**Alpha-soluble NSF attachment protein (alphaSnap), Drosophila melanogaster**

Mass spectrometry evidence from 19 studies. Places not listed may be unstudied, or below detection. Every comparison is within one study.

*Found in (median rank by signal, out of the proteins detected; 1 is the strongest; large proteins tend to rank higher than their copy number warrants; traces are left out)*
head [rank 270 of 4600 (4 studies, 200 to 620)]
larva [rank 920 of 5100 (2 studies, 900 to 950)]
flight muscle [rank 670 of 2200 (1 study)]
embryo [rank 600 of 1600 (1 study)]
preblastoderm embryo extract [rank 760 of 2500 (1 study)]
midgut [rank 800 of 2400 (1 study)]
S2R+ cells [rank 1100 of 4200 (1 study)]
male accessory gland [rank 650 of 1500 (1 study)]
whole body [rank 950 of 3100 (3 studies, 770 to 1600)]
testis [rank 1500 of 5700 (1 study)]
prepupa [rank 1900 of 6900 (1 study)]

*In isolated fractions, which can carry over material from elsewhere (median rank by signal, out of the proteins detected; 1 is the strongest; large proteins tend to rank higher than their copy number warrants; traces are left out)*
brain, mitochondria [rank 62 of 2000 (1 study)]
S2 cells, lipid droplets [rank 670 of 4100 (1 study)]
L2-4 cells, membranes [rank 820 of 3900 (1 study)]
L2-4 cells, cytoplasm [rank 890 of 3300 (1 study)]

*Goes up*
dissected guts of adult male Drosophila melanogaster | P. entomophila infection (6 h) vs uninfected | 1.5× (n=5)
dissected guts of adult male Drosophila melanogaster | P. entomophila infection (16 h) vs uninfected | 2× (n=5)
dissected guts of adult female Drosophila melanogaster | P. entomophila infection (16 h) vs uninfected | 1.7× (n=5)